SEMA3C, Semaphorin 3C in Chlorocebus sabaeus

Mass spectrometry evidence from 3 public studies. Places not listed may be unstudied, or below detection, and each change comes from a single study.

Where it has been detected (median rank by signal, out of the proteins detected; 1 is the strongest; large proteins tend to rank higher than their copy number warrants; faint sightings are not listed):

  COS-7 cells; #2900 of 7900 (1 study)
  Vero E6 cells (Chlorocebus sabaeus with Severe acute respiratory syndrome coronavirus 2); #2600 of 4300 (1 study)

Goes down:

  SARS-CoV-2 infection (24 h) vs mock — Vero E6 African green monkey kidney cells — 1.5× (n=3)